**PF3D7_1355900 – RWD domain-containing protein, putative, Plasmodium falciparum**

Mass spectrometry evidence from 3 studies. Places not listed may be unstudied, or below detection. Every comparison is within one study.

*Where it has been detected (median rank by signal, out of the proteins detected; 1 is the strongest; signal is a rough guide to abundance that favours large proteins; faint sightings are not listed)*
- cultured cells  rank 1900 of 3900 (2 studies, 1300 to 2500)
- gametocytes  rank 2500 of 4300 (1 study)
- asexual blood stage (Plasmodium falciparum with Homo sapiens)  rank 3200 of 5900 (1 study)